**Homo sapiens MIB2 E3 ubiquitin-protein ligase MIB2**

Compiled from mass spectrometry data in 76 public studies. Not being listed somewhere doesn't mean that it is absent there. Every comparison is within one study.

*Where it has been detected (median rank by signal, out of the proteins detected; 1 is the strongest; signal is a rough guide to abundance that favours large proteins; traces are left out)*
- skeletal muscle fibers — no. 1100 of 3200 (1 study)
- MO3.13 cells — no. 940 of 2000 (1 study)
- left ventricle — no. 2600 of 6100 (2 studies, 2300 to 2800)
- cardiac organoids — no. 2700 of 6600 (1 study)
- D283 Med cells — no. 3500 of 9600 (1 study)
- ARPE-19 cells — no. 3500 of 8300 (1 study)
- prefrontal cortex — no. 3600 of 8500 (1 study)
- heart left ventricle — no. 3300 of 6800 (2 studies, 2800 to 3800)
- skeletal muscle — no. 3000 of 4900 (2 studies, 2800 to 3100)
- heart — no. 2900 of 4200 (1 study)
- Huh7 cells — no. 4500 of 10000 (2 studies, 2700 to 6300)
- left atrium — no. 3300 of 5300 (1 study)
- fibroblasts (Homo sapiens with Murine respirovirus) — no. 3900 of 7300 (1 study)
- fibroblasts — no. 3900 of 7300 (1 study)
- iPSC-derived cardiac cells — no. 3900 of 6800 (1 study)
- iPSC-derived cardiomyocytes — no. 5100 of 11000 (1 study)
- mesenchymal stem cells — no. 4000 of 6900 (2 studies, 3800 to 4200)
- SK-MEL-28 cells — no. 5100 of 11000 (1 study)
- myocardium — no. 3800 of 6000 (1 study)
- lymphoma cell lines — no. 4800 of 9100 (1 study)
- BT-549 cells — no. 4400 of 7500 (1 study)
- right atrium — no. 3700 of 5300 (1 study)
- mesangial cells — no. 4200 of 6800 (1 study)
- valve interstitial cells — no. 4500 of 7600 (1 study)
- pancreas — no. 4100 of 6200 (1 study)
- cultured adipocytes — no. 4100 of 6000 (1 study)
- MD55A3 cells — no. 4700 of 7700 (1 study)
- esophagus — no. 4200 of 6000 (1 study)
- HEK293 cells — no. 5300 of 9000 (2 studies, 4500 to 6000)
- SH-SY5Y cells — no. 5100 of 8200 (2 studies, 4600 to 5500)
- white matter — no. 4600 of 6900 (1 study)
- Jurkat cells — no. 5000 of 7700 (1 study)
- MDA-MB-468 cells — no. 6100 of 11000 (1 study)
- HEK293T cells — no. 5200 of 7600 (1 study)
- foreskin fibroblasts — no. 5000 of 7200 (1 study)
- medulloblastoma — no. 5600 of 8200 (1 study)
- medulloblastoma tumor — no. 5600 of 8300 (1 study)
- HepG2 cells — no. 5700 of 8200 (1 study)
- PC-3 cells — no. 5900 of 9000 (1 study)
- 1321N1 cells — no. 6600 of 11000 (1 study)
- HCT116 cells — no. 6600 of 11000 (1 study)
- LS180 cells — no. 6700 of 11000 (1 study)
- Merkel cell carcinoma xenograft tumor (Homo sapiens with Mus musculus) — no. 6900 of 11000 (1 study)

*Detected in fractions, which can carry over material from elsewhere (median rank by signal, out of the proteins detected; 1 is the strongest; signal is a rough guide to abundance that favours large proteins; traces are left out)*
- angular gyrus, sarkosyl-insoluble fraction — no. 2000 of 7500 (1 study)

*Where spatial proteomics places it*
- cytosol — NCI-H2009 cells
- centrosome — HEK293 cells

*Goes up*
- human HCC827 lung adenocarcinoma cells | gefitinib-resistant HCC827/GR vs parental HCC827 | 1.5× (n=3)
- human HEK293T cells | chronic heat stress 39 °C for 4 days vs 37 °C, wild type | 1.9× (n=3)
- human HEK293T cells | chronic heat stress 39 °C for 4 days vs 37 °C, Hsp90α knockout | 2.3× (n=3)
- human hiPSC-derived Ngn2-induced neurons vs human hiPSCs | Ngn2-induced neurons (18 days) vs hiPSCs | 13× (n=2)
- H9 human embryonic stem cells differentiating into induced neurons by NGN2 induction | day 2 vs day 0 of neuronal differentiation | 1.8× (n=2)
- H9 human embryonic stem cells differentiating into induced neurons by NGN2 induction | day 4 vs day 0 of neuronal differentiation | 2.8× (n=2)
- H9 human embryonic stem cells differentiating into induced neurons by NGN2 induction | day 6 vs day 0 of neuronal differentiation | 2.7× (n=2)
- H9 human embryonic stem cells differentiating into induced neurons by NGN2 induction | day 8 vs day 0 of neuronal differentiation | 2.8× (n=2); this study has 2 more such comparisons
- human iPSC-derived cardiomyocytes | day 60 vs day 5 of maturation, wild type | 3.3× (n=3)
- human iPSC-derived cardiomyocytes | day 60 vs day 5 of maturation, cTnC D65A mutant | 14× (n=3)
- human induced pluripotent stem cells differentiated into keratinocytes in culture | day 17 of differentiation vs day 0 | 1.9× (n=5)
- human K562 chronic myeloid leukemia cells and their imatinib-resistant derivative ImR | imatinib-resistant ImR vs parental K562, both drug-free | 1.7× (n=4)
- immortalized human KM155C25 skeletal muscle satellite cells | differentiation day 1 (24 h) vs proliferating myoblasts (day -1) | 1.4× (n=3)
- immortalized human KM155C25 skeletal muscle satellite cells | differentiation day 4 (96 h) vs proliferating myoblasts (day -1) | 1.3× (n=3)
- human PANC-1 pancreatic carcinoma cells | vvDD-IL2 vaccinia virus infection vs mock | 1.6× (n=4)
- human PaTu-8988T pancreatic cancer cells | 5 uM brequinar (24 h) vs DMSO | 1.7× (n=3)
- human SKOV3-IP1 ovarian cancer cells | 500 nM decitabine vs untreated | quantified only in decitabine (n=3)
- human naive pluripotent stem cells differentiated in 2D culture toward trophectoderm | 2% DMSO vs N2B27 medium without DMSO | 1.5×

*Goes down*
- human A549 cells | influenza A virus infection (18 h) vs mock | 1.8× (n=3)
- patient-derived GNS166 glioma stem cells cultured as adherent neural stem cell cultures | 5 µM FRB44 vs untreated | 2.1× (n=4)
- human Hap1 cells | chloroquine vs untreated | 1.9× (n=2)
- human HEK293 wild-type cells | hypoxia (1% O2, 1 week) vs normoxia (21% O2) | 1.6× (n=3)
- human induced pluripotent stem cells 201B7 vs human dermal fibroblasts HDF1388 in culture | iPSC 201B7 vs parental dermal fibroblasts | 4.7× (n=3)
- human iPSC-derived (KOLF2.1J) neurons differentiated for 21 days | HSV-1 (MOI 1, 5 days) vs mock infection | 1.5× (n=3)
- human LNCaP cells | compound T (48 h) vs DMSO | 1.6× (n=3)
- human MCF-7 breast cancer cells FACS-sorted from 3D spheroids | co-culture with neural progenitor cells vs spheroids alone | 1.4× (n=4)
- human PaTu-8902 pancreatic cancer cells | 5 uM brequinar (7 days) vs DMSO | 1.9× (n=3)
- human PC3 cells | compound T (48 h) vs DMSO | 2.3× (n=3)
- human PSN1 pancreatic cancer cells | JNJ-64619178 plus indisulam (96 h) vs DMSO | 1.7× (n=8)
- in vitro differentiated human SGBS adipocytes | 10 µM TBBPA vs DMSO (8 days) | 2.2× (n=4)

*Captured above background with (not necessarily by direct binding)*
- Strep-Tactin pull-downs from human HEK293T cell lysate | ubiquitin pull-down vs empty beads | quantified only in ubiquitin (n=3)
- streptavidin pull-downs of biotinylated proteins from human HEK293 T-REx cells expressing miniTurboID-V5 | PRICKLE2 miniTurboID vs miniTurboID alone | 4.3× (n=5)
- TNF receptor complexes pulled down with TNF from human melanoma cells | biotinylated TNF pulldown vs unlabeled TNF control | 4.1× (n=3)
- anti-GFP pull-downs from human U2OS cells | GFP-VPS4a pull-down vs GFP control pull-down | quantified only in VPS4a bait (n=3)

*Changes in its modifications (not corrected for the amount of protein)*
- S144 phosphorylation (Q96AX9): human skin-derived mast cells cultured from skin | SCF (8 min) vs untreated | quantified only in SCF 8 min (n=3)
- S144 phosphorylation (Q96AX9): human skin-derived mast cells cultured from skin | SCF (30 min) vs untreated | quantified only in SCF 30 min (n=3)
- S144 phosphorylation (Q96AX9): human skin-derived mast cells cultured from foreskin tissue | SCF (8 min) vs untreated | quantified only in SCF 8 min (n=3)
- S144 phosphorylation (Q96AX9): human skin-derived mast cells cultured from foreskin tissue | SCF (30 min) vs untreated | quantified only in SCF 30 min (n=3)
- S144 phosphorylation (Q96AX9): human WM239a melanoma cells stably expressing BRAF V600E | trametinib (1 µM, 2 h) vs DMSO | 250× lower (n=4)
- S251 phosphorylation (Q96AX9): human BL-2 Burkitt lymphoma cells | 30 min anti-IgM stimulation vs unstimulated, both with DMSO solvent | 2× higher (n=2)
- S251 phosphorylation (Q96AX9): human BT-474 cells | 10% serum (10 min) vs untreated | 1.7× higher (n=4)
- S251 phosphorylation (Q96AX9): human cardiac myocytes (HCM) in culture | 10% serum (10 min) vs untreated | 1.7× higher (n=4)
- S251 phosphorylation (Q96AX9): human DLD-1 cells | 10% serum (10 min) vs untreated | 1.7× higher (n=4)
- S251 phosphorylation (Q96AX9): human HaCaT cells | 10% serum (10 min) vs untreated | 2.3× higher (n=4)
- S251 phosphorylation (Q96AX9): human hepatocellular carcinoma cells, phosphopeptide-enriched | glucagon vs vehicle | 4.7× higher (n=4)
- S251 phosphorylation (Q96AX9): human foreskin fibroblast HFF-1 cells | monkeypox virus infection (12 h) vs mock | 1.6× higher (n=5)
- S251 phosphorylation (Q96AX9): human PANC-1 pancreatic carcinoma cells | vvDD-IL2 vaccinia virus infection vs mock | 1.3× higher (n=4)
- S251 phosphorylation (Q96AX9): differentiated human SGBS adipocytes at day 12 vs human SGBS preadipocytes | differentiated adipocytes (solvent) vs preadipocytes | 3.2× lower (n=4)
- S251 phosphorylation (Q96AX9): human pluripotent stem cells differentiating into cerebral organoids | 4 days vs 0 min of differentiation | 1.8× higher (n=4)
- S251 phosphorylation (Q96AX9): human pluripotent stem cells differentiating into cerebral organoids | 8 days vs 0 min of differentiation | 1.8× higher (n=4)